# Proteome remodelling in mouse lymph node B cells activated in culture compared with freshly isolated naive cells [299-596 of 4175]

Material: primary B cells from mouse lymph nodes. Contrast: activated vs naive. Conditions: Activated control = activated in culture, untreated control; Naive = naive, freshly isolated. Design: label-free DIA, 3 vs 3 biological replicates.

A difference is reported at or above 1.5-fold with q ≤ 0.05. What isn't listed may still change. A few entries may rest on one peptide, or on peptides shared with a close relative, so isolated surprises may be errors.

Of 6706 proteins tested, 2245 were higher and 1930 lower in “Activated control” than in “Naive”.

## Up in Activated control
Psmb5 (Proteasome subunit beta type-5) [O55234] — 12x
Tarbp1 (tRNA (guanosine(18)-2'-O)-methyltransferase TARBP1) [E9Q368] — 12x
Kpna2 (Importin subunit alpha-1) [P52293] — 12x
Tgoln1 (Trans-Golgi network integral membrane protein 1) [Q62313] — 12x
Slc6a6 (Sodium- and chloride-dependent taurine transporter) [O35316] — 12x
Ftsj3 (pre-rRNA 2'-O-ribose RNA methyltransferase FTSJ3) [Q9DBE9] — 11x
Aven (Cell death regulator Aven) [Q9D9K3] — 11x
Kdm5c (Lysine-specific demethylase 5C) [P41230] — 11x
Itgb1bp1 (Integrin beta-1-binding protein 1) [O35671] — 11x
Cox7c (Cytochrome c oxidase subunit 7C, mitochondrial) [P17665] — 11x
Atp5pf (ATP synthase peripheral stalk subunit F6, mitochondrial) [P97450] — 11x
Klhdc4 (Kelch domain-containing protein 4) [Q921I2] — 11x
Heatr3 (HEAT repeat-containing protein 3) [Q8BQM4] — 10x
Herc2 (E3 ubiquitin-protein ligase HERC2) [Q4U2R1] — 10x
Atf6b (Cyclic AMP-dependent transcription factor ATF-6 beta) [O35451] — 10x
Ncapg (E9Non-SMC condensin I complex, subunit G) [E9PWG6] — 10x
Slfn2 (Schlafen family member 2) [Q9Z0I6] — 10x
Slc25a16 (Solute carrier family 25 member 16) [Q8C0K5] — 10x
Usp36 (Ubiquitin carboxyl-terminal hydrolase 36) [B1AQJ2] — 10x
Bsg (Basigin) [P18572] — 9.9x
Syngr2 (Synaptogyrin-2) [O55101] — 9.7x
Ngrn (Neugrin) [Q99KS2] — 9.7x
Tysnd1 (Peroxisomal leader peptide-processing protease) [Q9DBA6] — 9.7x
Sepsecs (O-phosphoseryl-tRNA(Sec) selenium transferase) [Q6P6M7] — 9.6x
Tdg (G/T mismatch-specific thymine DNA glycosylase) [P56581] — 9.6x
P10404 (MLV-related proviral Env polyprotein) — 9.6x
Faap100 (Fanconi anemia core complex-associated protein 100) [A2ACJ2] — 9.6x
Romo1 (Reactive oxygen species modulator 1) [P60603] — 9.5x
Alkbh6 (Probable RNA/DNA demethylase ALKBH6) [Q8K2U2] — 9.5x
Tti2 (TELO2-interacting protein 2) [Q8BGV4] — 9.4x
Ybx3 (Y-box-binding protein 3) [Q9JKB3] — 9.3x
Pinx1 (PIN2/TERF1-interacting telomerase inhibitor 1) [Q9CZX5] — 9.3x
Cox17 (Cytochrome c oxidase copper chaperone) [P56394] — 9.3x
Stard4 (StAR-related lipid transfer protein 4) [Q99JV5] — 9.3x
Rttn (Rotatin) [Q8R4Y8] — 9.2x
Gstcd (Glutathione S-transferase C-terminal domain-containing protein) [Q5RL51] — 9.1x
Zwint (Outer kinetochore KNL1 complex subunit ZWINT) [Q9CQU5] — 9.1x
Noc3l (Nucleolar complex protein 3 homolog) [Q8VI84] — 9x
Mien1 (Migration and invasion enhancer 1) [Q9CQ86] — 9x
Gpr89 (Golgi pH regulator) [Q8BS95] — 9x
Tarbp2 (RISC-loading complex subunit TARBP2) [P97473] — 8.9x
Clpb (Mitochondrial disaggregase) [Q60649] — 8.7x
Slc3a2 (Amino acid transporter heavy chain SLC3A2) [P10852] — 8.7x
Fbxl6 (F-box/LRR-repeat protein 6) [Q9QXW0] — 8.6x
Mkln1 (Muskelin) [O89050] — 8.6x
Slc33a1 (Acetyl-coenzyme A transporter 1) [Q99J27] — 8.6x
Rpl18 (Large ribosomal subunit protein eL18) [P35980] — 8.6x
Smc4 (Structural maintenance of chromosomes protein 4) [Q8CG47] — 8.4x
Tor1aip2 (Torsin-1A-interacting protein 2) [Q8BYU6] — 8.4x
Banf1 (Barrier-to-autointegration factor) [O54962] — 8.4x
Idi1 (Isopentenyl-diphosphate Delta-isomerase 1) [P58044] — 8.2x
Top2a (DNA topoisomerase 2-alpha) [Q01320] — 8.1x
Srebf2 (Sterol regulatory element-binding protein 2) [Q3U1N2] — 8.1x
Nkrf (NF-kappa-B-repressing factor) [Q8BY02] — 8x
Eef2kmt (Protein-lysine N-methyltransferase EEF2KMT) [Q3UZW7] — 7.9x
Dnmt3a (DNA (cytosine-5)-methyltransferase 3A) [O88508] — 7.8x
Map1lc3b (Microtubule-associated protein 1 light chain 3 beta) [Q9CQV6] — 7.8x
Dynlrb1 (Dynein light chain roadblock-type 1) [P62627] — 7.8x
Dus2 (tRNA-dihydrouridine(20) synthase [NAD(P)+]-like) [Q9D7B1] — 7.8x
Trip13 (Pachytene checkpoint protein 2 homolog) [Q3UA06] — 7.6x
Edrf1 (Erythroid differentiation-related factor 1) [Q6GQV7] — 7.6x
Il4i1 (L-amino-acid oxidase) [O09046] — 7.6x
Mif (Macrophage migration inhibitory factor) [P34884] — 7.5x
Tomm20 (Mitochondrial import receptor subunit TOM20 homolog) [Q9DCC8] — 7.5x
Mrm3 (rRNA methyltransferase 3, mitochondrial) [Q5ND52] — 7.5x
Klhl9 (Kelch-like protein 9) [Q6ZPT1] — 7.5x
Ankrd17 (Ankyrin repeat domain-containing protein 17) [Q99NH0] — 7.4x
Atxn10 (Ataxin-10) [P28658] — 7.4x
Dhx33 (ATP-dependent RNA helicase DHX33) [Q80VY9] — 7.4x
Srfbp1 (Serum response factor-binding protein 1) [Q9CZ91] — 7.4x
Mcm3 (DNA replication licensing factor MCM3) [P25206] — 7.3x
Trmt112 (Multifunctional methyltransferase subunit TRM112-like protein) [Q9DCG9] — 7.2x
Pdp2 ([Pyruvate dehydrogenase [acetyl-transferring]]-phosphatase 2, mitochondrial) [Q504M2] — 7.1x
Pdcd2l (Programmed cell death protein 2-like) [Q8C5N5] — 7.1x
Zfyve16 (Zinc finger FYVE domain-containing protein 16) [Q80U44] — 7.1x

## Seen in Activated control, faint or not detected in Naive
Shisa8 (Protein shisa-8) [J3QNX5] — 3/3 replicates
Msmo1 (Methylsterol monooxygenase 1) [Q9CRA4] — 3/3 replicates
Sil1 (Nucleotide exchange factor SIL1) [Q9EPK6] — 3/3 replicates
Heg1 (Protein HEG homolog 1) [E9Q7X6] — 3/3 replicates
Obi1 (ORC ubiquitin ligase 1) [Q8K2Y0] — 3/3 replicates
Dusp4 (Dual specificity protein phosphatase 4) [Q8BFV3] — 3/3 replicates
Ubiad1 (UbiA prenyltransferase domain-containing protein 1) [Q9DC60] — 3/3 replicates
Stau2 (Double-stranded RNA-binding protein Staufen homolog 2) [Q8CJ67] — 3/3 replicates
Alpl (Alkaline phosphatase, tissue-nonspecific isozyme) [P09242] — 3/3 replicates
Dlgap5 (Disks large-associated protein 5) [Q8K4R9] — 3/3 replicates
Emp3 (Epithelial membrane protein 3) [O35912] — 3/3 replicates
Timm10b (Mitochondrial import inner membrane translocase subunit Tim10 B) [Q9WV96] — 3/3 replicates
Brk1 (Protein BRICK1) [Q91VR8] — 3/3 replicates
Atxn7l3b (Ataxin-7-like protein 3B) [Q3UD01] — 3/3 replicates
Wee1 (Wee1-like protein kinase) [P47810] — 3/3 replicates
Abcb1a (ATP-dependent translocase ABCB1) [P21447] — 3/3 replicates
Nr2c1 (Nuclear receptor subfamily 2 group C member 1) [Q505F1] — 3/3 replicates
Ptar1 (A0A494B9Protein prenyltransferase alpha subunit repeat containing 1) [A0A494B9V8] — 3/3 replicates
Sema7a (Semaphorin-7A) [Q9QUR8] — 3/3 replicates
Klhl11 (Kelch-like protein 11) [Q8CE33] — 3/3 replicates
Hpgds (Hematopoietic prostaglandin D synthase) [Q9JHF7] — 3/3 replicates
Cep85 (Centrosomal protein of 85 kDa) [Q8BMK0] — 3/3 replicates
Kif11 (Kinesin-like protein KIF11) [Q6P9P6] — 3/3 replicates
Klhl25 (Kelch-like protein 25) [Q8R2P1] — 3/3 replicates
Enah (Protein enabled homolog) [Q03173] — 3/3 replicates
Grin3b (Glutamate receptor ionotropic, NMDA 3B) [Q91ZU9] — 3/3 replicates
Klhdc2 (Kelch domain-containing protein 2) [Q4G5Y1] — 3/3 replicates
Mea1 (Male-enhanced antigen 1) [Q64327] — 3/3 replicates
Sirpa (Tyrosine-protein phosphatase non-receptor type substrate 1) [P97797] — 3/3 replicates
Tm2d3 (TM2 domain-containing protein 3) [Q8BJ83] — 3/3 replicates
Pdcd1 (Programmed cell death protein 1) [Q02242] — 3/3 replicates
Inip (SOSS complex subunit C) [Q3TXT3] — 3/3 replicates
Pyroxd1 (Pyridine nucleotide-disulfide oxidoreductase domain-containing protein 1) [Q3TMV7] — 3/3 replicates
Pprc1 (Peroxisome proliferator-activated receptor gamma coactivator-related protein 1) [Q6NZN1] — 3/3 replicates
Lbh (Protein LBH) [Q9CX60] — 3/3 replicates
Pkig (cAMP-dependent protein kinase inhibitor gamma) [O70139] — 3/3 replicates
Npat (Protein NPAT) [Q8BMA5] — 3/3 replicates
Batf (Basic leucine zipper transcriptional factor ATF-like) [O35284] — 3/3 replicates
Tacc2 (Transforming acidic coiled-coil-containing protein 2) [Q9JJG0] — 3/3 replicates
Tfb2m (Dimethyladenosine transferase 2, mitochondrial) [Q3TL26] — 3/3 replicates
Grn (Progranulin) [P28798] — 3/3 replicates
Per1 (Period circadian protein homolog 1) [O35973] — 3/3 replicates
Gpsm3 (G-protein-signaling modulator 3) [Q3U1Z5] — 3/3 replicates
Cish (Cytokine-inducible SH2-containing protein) [Q62225] — 3/3 replicates
Timm17a (Mitochondrial import inner membrane translocase subunit Tim17-A) [Q9Z0V8] — 3/3 replicates
Siva1 (Apoptosis regulatory protein Siva) [O54926] — 3/3 replicates
Ncaph (Condensin complex subunit 2) [Q8C156] — 3/3 replicates
Polr3g (DNA-directed RNA polymerase III subunit RPC7) [Q6NXY9] — 3/3 replicates
Ube2s (Ubiquitin-conjugating enzyme E2 S) [Q921J4] — 3/3 replicates
Mrpl52 (Large ribosomal subunit protein mL52) [Q9D0Y8] — 3/3 replicates
Twnk (Twinkle mtDNA helicase) [Q8CIW5] — 3/3 replicates
Dnph1 (5-hydroxymethyl-dUMP N-hydrolase) [Q80VJ3] — 3/3 replicates
Mettl5 (rRNA N(6)-adenosine-methyltransferase METTL5) [Q8K1A0] — 3/3 replicates
Cks1b (Cyclin-dependent kinases regulatory subunit 1) [P61025] — 3/3 replicates
Cdca7l (Cell division cycle-associated 7-like protein) [Q922M5] — 3/3 replicates
Cldnd1 (Claudin domain-containing protein 1) [Q9CQX5] — 3/3 replicates
Mcm10 (Protein MCM10 homolog) [Q0VBD2] — 3/3 replicates
Gatc (Glutamyl-tRNA(Gln) amidotransferase subunit C, mitochondrial) [Q8CBY0] — 3/3 replicates
Znf277 (Zinc finger protein 277) [E9Q6D6] — 3/3 replicates
Dnajc15 (DnaJ homolog subfamily C member 15) [Q78YY6] — 3/3 replicates
Utp14b (U3 small nucleolar RNA-associated protein 14 homolog B) [Q6EJB6] — 3/3 replicates
Topors (E3 ubiquitin-protein ligase Topors) [Q80Z37] — 3/3 replicates
Cyp1a1 (Cytochrome P450 1A1) [P00184] — 3/3 replicates
Sco2 (Protein SCO2 homolog, mitochondrial) [Q8VCL2] — 3/3 replicates
Scd2 (Stearoyl-CoA desaturase 2) [P13011] — 3/3 replicates
Agpat5 (1-acyl-sn-glycerol-3-phosphate acyltransferase epsilon) [Q9D1E8] — 3/3 replicates
Fdx1 (Adrenodoxin, mitochondrial) [P46656] — 3/3 replicates
Tmem263 (Transmembrane protein 263) [Q9DAM7] — 3/3 replicates
Utf1 (Undifferentiated embryonic cell transcription factor 1) [Q6J1H4] — 3/3 replicates
Ncoa4 (Nuclear receptor coactivator 4) [Q5U4H9] — 3/3 replicates
Lrrc8d (Volume-regulated anion channel subunit LRRC8D) [Q8BGR2] — 3/3 replicates
Tcf4 (Transcription factor 4) [Q60722] — 3/3 replicates
Fam241a (Uncharacterized protein FAM241A) [Q9CZL2] — 3/3 replicates
Rad51ap1 (RAD51-associated protein 1) [Q8C551] — 3/3 replicates

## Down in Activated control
Dennd1c (DENN domain-containing protein 1C) [Q8CFK6] — 8.7x
Tec (Tyrosine-protein kinase Tec) [P24604] — 8.4x
Snx20 (Sorting nexin-20) [Q9D2Y5] — 8.4x
Rin3 (Ras and Rab interactor 3) [P59729] — 8.3x
Lax1 (Lymphocyte transmembrane adapter 1) [Q8BHB3] — 8.3x
Ccdc71 (Coiled-coil domain-containing protein 71) [Q8VEG0] — 8.2x
Fbxl8 (F-box/LRR-repeat protein 8) [Q8CIG9] — 8.1x
Q3UE31 (Uncharacterized protein KIAA0930 homolog) — 8.1x
Calhm2 (Calcium homeostasis modulator protein 2) [Q8VEC4] — 8x
Eri1 (3'-5' exoribonuclease 1) [Q7TMF2] — 8x
Kmt5b (Histone-lysine N-methyltransferase KMT5B) [Q3U8K7] — 7.8x
Abraxas1 (BRCA1-A complex subunit Abraxas 1) [Q8BPZ8] — 7.8x
Dok3 (Docking protein 3) [Q9QZK7] — 7.7x
Dnajc5 (DnaJ homolog subfamily C member 5) [P60904] — 7.7x
Bltp2 (Bridge-like lipid transfer protein family member 2) [Q5SYL3] — 7.7x
Mocs1 (Molybdenum cofactor biosynthesis protein 1) [Q5RKZ7] — 7.7x
Spata13 (Spermatogenesis-associated protein 13) [Q5DU57] — 7.7x
Epsti1 (Epithelial-stromal interaction protein 1) [Q8VDI1] — 7.7x
Sharpin (Sharpin) [Q91WA6] — 7.6x
Srpk3 (SRSF protein kinase 3) [Q9Z0G2] — 7.5x
Atp5po (ATP synthase peripheral stalk subunit OSCP, mitochondrial) [Q9DB20] — 7.5x
Isg20 (Interferon-stimulated gene 20 kDa protein) [Q9JL16] — 7.5x
Ripor2 (Rho family-interacting cell polarization regulator 2) [Q80U16] — 7.4x
Tdrd7 (Tudor domain-containing protein 7) [Q8K1H1] — 7.3x
Ttc38 (Tetratricopeptide repeat protein 38) [A3KMP2] — 7.2x
Znf22 (Zinc finger protein 22) [Q9ERU3] — 7.2x
Asb3 (Ankyrin repeat and SOCS box protein 3) [Q9WV72] — 7.2x
Arl6ip1 (ADP-ribosylation factor-like protein 6-interacting protein 1) [Q9JKW0] — 7.2x
Zc3h12d (Probable ribonuclease ZC3H12D) [Q8BIY3] — 7.1x
Jakmip1 (Janus kinase and microtubule-interacting protein 1) [Q8BVL9] — 7.1x
Tmco4 (Transmembrane and coiled-coil domain-containing protein 4) [Q91WU4] — 7.1x
Ssh1 (Protein phosphatase Slingshot homolog 1) [Q76I79] — 7x
Selenbp1 (Methanethiol oxidase) [P17563] — 6.9x
Card19 (Caspase recruitment domain-containing protein 19) [Q9D1I2] — 6.9x
Lrrk1 (Leucine-rich repeat serine/threonine-protein kinase 1) [Q3UHC2] — 6.9x
Agpat2 (1-acyl-sn-glycerol-3-phosphate acyltransferase beta) [Q8K3K7] — 6.9x
Znf146 (Zinc finger protein OZF) [Q8BQN6] — 6.8x
Gatad1 (GATA zinc finger domain-containing protein 1) [Q920S3] — 6.8x
Myo1f (Unconventional myosin-If) [P70248] — 6.8x
Cd1d1 (Antigen-presenting glycoprotein CD1d1) [P11609] — 6.7x
Dolpp1 (Dolichyldiphosphatase 1) [Q9JMF7] — 6.6x
Hycc1 (Hyccin) [Q6P9N1] — 6.6x
Arhgef18 (Rho guanine nucleotide exchange factor 18) [Q6P9R4] — 6.6x
Znf746 (Zinc finger protein 746) [Q3U133] — 6.6x
Vkorc1 (Vitamin K epoxide reductase complex subunit 1) [Q9CRC0] — 6.5x
Tecpr1 (Tectonin beta-propeller repeat-containing protein 1) [Q80VP0] — 6.5x
Pdcd4 (Programmed cell death protein 4) [Q61823] — 6.5x
Msl1 (Male-specific lethal 1 homolog) [Q6PDM1] — 6.5x
Foxo1 (Forkhead box protein O1) [Q9R1E0] — 6.5x
Zbtb14 (Zinc finger and BTB domain-containing protein 14) [Q08376] — 6.5x
Fgd2 (FYVE, RhoGEF and PH domain-containing protein 2) [Q8BY35] — 6.4x
Ccdc82 (Coiled-coil domain-containing protein 82) [Q6PG04] — 6.4x
Zfp292 (Zinc finger protein 292) [Q9Z2U2] — 6.3x
Chrac1 (Chromatin accessibility complex protein 1) [Q9JKP8] — 6.3x
Birc3 (Baculoviral IAP repeat-containing protein 3) [O08863] — 6.3x
Gbp7 (Guanylate-binding protein 7) [Q91Z40] — 6.2x
Mgmt (Methylated-DNA--protein-cysteine methyltransferase) [P26187] — 6.2x
Phf14 (PHD finger protein 14) [Q9D4H9] — 6.2x
Lgals9 (Galectin-9) [O08573] — 6.2x
Gosr2 (Golgi SNAP receptor complex member 2) [O35166] — 6.2x
Rgl2 (Ral guanine nucleotide dissociation stimulator-like 2) [Q61193] — 6.1x
Sdf2 (Stromal cell-derived factor 2) [Q9DCT5] — 6.1x
Zbtb2 (Q3V3Zinc finger and BTB domain containing 2) [Q3V3W4] — 6.1x
Kif21b (Kinesin-like protein KIF21B) [Q9QXL1] — 6.1x
Hmgn3 (High mobility group nucleosome-binding domain-containing protein 3) [Q9DCB1] — 6.1x
Chtop (Chromatin target of PRMT1 protein) [Q9CY57] — 6.1x
Rgs14 (Regulator of G-protein signaling 14) [P97492] — 6.1x
Ppm1m (Protein phosphatase 1M) [Q8BU27] — 6x
Ralgps2 (Ras-specific guanine nucleotide-releasing factor RalGPS2) [Q9ERD6] — 6x
Srr (Serine racemase) [Q9QZX7] — 6x
Tubb1 (Tubulin beta-1 chain) [A2AQ07] — 6x
Snx19 (Sorting nexin-19) [Q6P4T1] — 6x
Serpinb6 (Serpin B6) [Q60854] — 6x
Hivep2 (Transcription factor HIVEP2) [Q3UHF7] — 5.9x
Polm (DNA-directed DNA/RNA polymerase mu) [Q9JIW4] — 5.9x

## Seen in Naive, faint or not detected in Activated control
Spp2 (Secreted phosphoprotein 24) [Q8K1I3] — 3/3 replicates
Icmt (Protein-S-isoprenylcysteine O-methyltransferase) [Q9EQK7] — 3/3 replicates
H2bc21 (Histone H2B type 2-E) [Q64524] — 3/3 replicates
Cox7b (Cytochrome c oxidase subunit 7B, mitochondrial) [P56393] — 3/3 replicates
Trappc2 (Trafficking protein particle complex subunit 2) [Q9CQP2] — 3/3 replicates
Lat2 (Linker for activation of T-cells family member 2) [Q9JHL0] — 3/3 replicates
Rgs3 (Regulator of G-protein signaling 3) [Q9DC04] — 3/3 replicates
Prr5 (Proline-rich protein 5) [Q812A5] — 3/3 replicates
Phkb (Phosphorylase b kinase regulatory subunit beta) [Q7TSH2] — 3/3 replicates
Sipa1l1 (Signal-induced proliferation-associated 1-like protein 1) [Q8C0T5] — 3/3 replicates
Tmprss13 (Transmembrane protease serine 13) [Q5U405] — 3/3 replicates
Abhd13 (Protein ABHD13) [Q80UX8] — 3/3 replicates
Tmem256 (Transmembrane protein 256) [Q5F285] — 3/3 replicates
C7 (Complement component C7) [D3YXF5] — 3/3 replicates
Pop7 (Ribonuclease P protein subunit p20) [Q9DCH2] — 3/3 replicates
Ldlrap1 (Low density lipoprotein receptor adapter protein 1) [Q8C142] — 3/3 replicates
Kctd16 (BTB/POZ domain-containing protein KCTD16) [Q5DTY9] — 3/3 replicates
Tmem143 (Transmembrane protein 143) [Q8VD26] — 3/3 replicates
Acp5 (Tartrate-resistant acid phosphatase type 5) [Q05117] — 3/3 replicates
Hdac5 (Histone deacetylase 5) [Q9Z2V6] — 3/3 replicates
Fchsd1 (F-BAR and double SH3 domains protein 1) [Q6PFY1] — 3/3 replicates
Rbm43 (RNA-binding protein 43) [Q99J64] — 3/3 replicates
Ipcef1 (Interactor protein for cytohesin exchange factors 1) [Q5DU31] — 3/3 replicates
Rapgef4 (Rap guanine nucleotide exchange factor 4) [Q9EQZ6] — 3/3 replicates
S1pr1 (Sphingosine 1-phosphate receptor 1) [O08530] — 3/3 replicates
Klf3 (Krueppel-like factor 3) [Q60980] — 3/3 replicates
Scai (Protein SCAI) [Q8C8N2] — 3/3 replicates
Igkv3-7 (A0A075B5Immunoglobulin kappa variable 3-7) [A0A075B5N9] — 3/3 replicates
Abcd4 (Lysosomal cobalamin transporter ABCD4) [O89016] — 3/3 replicates
Fcrl5 (Fc receptor-like protein 5) [Q68SN8] — 3/3 replicates
Sft2d2 (Vesicle transport protein SFT2B) [Q8VD57] — 3/3 replicates
P01665 (Ig kappa chain V-III region PC 7043) — 3/3 replicates
Tubb3 (Tubulin beta-3 chain) [Q9ERD7] — 3/3 replicates
Akt3 (RAC-gamma serine/threonine-protein kinase) [Q9WUA6] — 3/3 replicates
Klhl18 (Kelch-like protein 18) [E9Q4F2] — 3/3 replicates
H2bc18 (Histone H2B type 2-B) [Q64525] — 3/3 replicates
Tmod2 (Tropomodulin-2) [Q9JKK7] — 3/3 replicates
Mblac2 (Acyl-coenzyme A thioesterase MBLAC2) [Q8BL86] — 3/3 replicates
Abca7 (ATP-binding cassette sub-family A member 7) [Q91V24] — 3/3 replicates
Gabarap (Gamma-aminobutyric acid receptor-associated protein) [Q9DCD6] — 3/3 replicates
Rab3d (Ras-related protein Rab-3D) [P35276] — 3/3 replicates
Igh-VJ558 (Ig heavy chain V region 108A) [P01758] — 3/3 replicates
Hbp1 (HMG box-containing protein 1) [Q8R316] — 3/3 replicates
Rbpms (RNA-binding protein with multiple splicing) [Q9WVB0] — 3/3 replicates
Dusp15 (Dual specificity protein phosphatase 15) [Q8R4V2] — 3/3 replicates
Mppe1 (Metallophosphoesterase 1) [Q80XL7] — 3/3 replicates
Ino80d (INO80 complex subunit D) [Q66JY2] — 3/3 replicates
Rfx3 (Transcription factor RFX3) [P48381] — 3/3 replicates
Hgfac (Hepatocyte growth factor activator serine protease) [Q9R098] — 3/3 replicates
P01746 (Ig heavy chain V region 93G7) — 3/3 replicates
Cmc4 (Cx9C motif-containing protein 4) [Q61908] — 3/3 replicates
Ppm1e (Protein phosphatase 1E) [Q80TL0] — 3/3 replicates
Ntaq1 (Protein N-terminal glutamine amidohydrolase) [Q80WB5] — 3/3 replicates
Itsn1 (Intersectin-1) [Q9Z0R4] — 3/3 replicates
Slain1 (SLAIN motif-containing protein 1) [Q68FF7] — 3/3 replicates
Tnfsf13b (Tumor necrosis factor ligand superfamily member 13B) [Q9WU72] — 3/3 replicates
Bscl2 (Seipin) [Q9Z2E9] — 3/3 replicates
Selenow (Selenoprotein W) [P63300] — 3/3 replicates
Antxr2 (Anthrax toxin receptor 2) [Q6DFX2] — 3/3 replicates
Grk4 (G protein-coupled receptor kinase 4) [O70291] — 3/3 replicates
Srek1ip1 (Protein SREK1IP1) [Q4V9W2] — 3/3 replicates
Sft2d1 (Vesicle transport protein SFT2A) [Q5SSN7] — 3/3 replicates
Tmem71 (Transmembrane protein 71) [Q149F5] — 3/3 replicates
P01786 (Ig heavy chain V region MOPC 47A) — 3/3 replicates
Dcun1d2 (DCN1-like protein 2) [Q8BZJ7] — 3/3 replicates
Abca3 (Phospholipid-transporting ATPase ABCA3) [Q8R420] — 3/3 replicates
P18524 (Ig heavy chain V region RF) — 3/3 replicates
Tor4a (Torsin-4A) [Q8BH02] — 3/3 replicates
Vamp5 (Vesicle-associated membrane protein 5) [Q9Z2P8] — 3/3 replicates
Eeig1 (Early estrogen-induced gene 1 protein) [Q78T81] — 3/3 replicates
Cebpg (CCAAT/enhancer-binding protein gamma) [P53568] — 3/3 replicates
Zc3h6 (Zinc finger CCCH domain-containing protein 6) [Q8BYK8] — 3/3 replicates
Arel1 (Apoptosis-resistant E3 ubiquitin protein ligase 1) [Q8CHG5] — 3/3 replicates
Fmod (Fibromodulin) [P50608] — 3/3 replicates